== Phosphatidate cytidylyltransferase, mitochondrial (TAMM41) in Chlorocebus sabaeus [A0A0D9RBW8] ==

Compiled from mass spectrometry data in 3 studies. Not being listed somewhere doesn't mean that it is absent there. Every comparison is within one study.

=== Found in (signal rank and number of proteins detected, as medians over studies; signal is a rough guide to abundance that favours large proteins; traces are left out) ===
* Vero E6 cells  #2800 of 6100 (1 study)
* Vero E6 cells (Chlorocebus sabaeus with Severe acute respiratory syndrome coronavirus 2)  #2800 of 5300 (2 studies, 2600 to 3000)
* COS-7 cells  #4000 of 7900 (1 study)